== TXNDC17 (Thioredoxin domain-containing protein 17), Felis catus ==

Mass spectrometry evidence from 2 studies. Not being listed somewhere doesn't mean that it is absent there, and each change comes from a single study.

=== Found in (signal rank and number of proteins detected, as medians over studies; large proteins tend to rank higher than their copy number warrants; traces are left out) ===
- oocytes; no. 520 of 3200 (1 study)
- skeletal muscle; no. 650 of 2100 (1 study)
- connective tissue; no. 700 of 1800 (1 study)